== NAD7 (NADH dehydrogenase [ubiquinone] iron-sulfur protein 2) in Arabidopsis thaliana [P93306] ==

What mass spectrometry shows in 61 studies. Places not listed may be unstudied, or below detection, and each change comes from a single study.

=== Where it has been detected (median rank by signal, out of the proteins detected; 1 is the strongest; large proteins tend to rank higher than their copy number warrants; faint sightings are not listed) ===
* leaf trichomes [rank 160 of 940 (1 study)]
* seed [rank 570 of 7800 (1 study)]
* root [rank 520 of 5700 (6 studies, 280 to 920)]
* cultured cells [rank 620 of 3500 (3 studies, 570 to 970)]
* rosette [rank 720 of 3800 (3 studies, 520 to 930)]
* leaf epidermis (Arabidopsis thaliana with Fusarium graminearum) [rank 760 of 3600 (1 study)]
* mature pollen [rank 840 of 3700 (1 study)]
* seedling [rank 970 of 4100 (18 studies, middle half 640 to 1300)]
* leaf epidermis [rank 980 of 3700 (1 study)]
* shoot [rank 1200 of 4400 (5 studies, 460 to 1600)]
* whole plant [rank 1300 of 4900 (3 studies, 760 to 1400)]
* leaf [rank 930 of 2500 (11 studies, middle half 710 to 1000)]
* dry seed [rank 1100 of 2800 (1 study)]
* cell suspension culture [rank 1600 of 4800 (1 study)]
* seedling (Arabidopsis thaliana with Actinacidiphila cocklensis) [rank 1200 of 2400 (1 study)]
* seedling (Arabidopsis thaliana with Actinacidiphila bryophytorum) [rank 1200 of 2400 (1 study)]

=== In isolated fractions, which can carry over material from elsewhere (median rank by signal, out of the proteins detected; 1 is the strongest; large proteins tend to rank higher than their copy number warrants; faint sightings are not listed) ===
* root, plasma membrane [rank 100 of 4800 (1 study)]
* pollen, mitochondria [rank 57 of 880 (1 study)]
* inflorescence, nuclei-enriched extract [rank 260 of 3200 (1 study)]
* seed, monosomes [rank 830 of 6300 (1 study)]
* cell suspension culture, soluble fraction [rank 810 of 6000 (1 study)]
* leaf, thylakoid membranes [rank 540 of 2000 (1 study)]
* seed, polysomes [rank 990 of 5300 (1 study)]
* chloroplasts [rank 830 of 3700 (1 study)]
* shoot, thylakoids [rank 720 of 2600 (1 study)]

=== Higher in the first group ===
* leaves of mature rosette of Arabidopsis thaliana | ciaf1-1 mutant vs wild type Col-0 | 1.5× (n=2)
* roots of Arabidopsis thaliana seedlings | G. diazotrophicus PAL5 volatiles (21 days) vs no volatiles | 6.5× (n=3)
* Arabidopsis thaliana plants | carbon starvation vs control with carbon, in atg5 knockout | 1.5× (n=4)

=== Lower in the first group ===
* Arabidopsis thaliana suspension cell cultures | phosphate vs phosphite | 1.5× (n=4)
* roots of 11-day-old Arabidopsis thaliana seedlings | 10 mM KNO3 vs 1 mM KNO3, in anac mutant | 1.5× (n=3)

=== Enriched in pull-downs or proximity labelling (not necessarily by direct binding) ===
* mitochondria from flower buds of Arabidopsis thaliana expressing the IMTACT construct | IMTACT affinity-purified vs crude mitochondrial fraction, flower buds | 2.1× (n=4)
* GFP-trap pull-downs from rosette leaves of Arabidopsis thaliana 6 h after Pf0-1 avrRps4 infiltration | YFP-PAD4 pull-down vs YFP alone | 2.4× (n=4)
* anti-GFP pull-downs of granule-enriched lysate from Arabidopsis thaliana seedlings grown in liquid culture at room temperature | GAPCP1-GFP pull-down vs GFP alone | 2.4× (n=4)
* anti-GFP pull-downs from three-week-old Arabidopsis thaliana plants | SWP73B-YFP pull-down vs YFP-only control | 2.5× (n=6)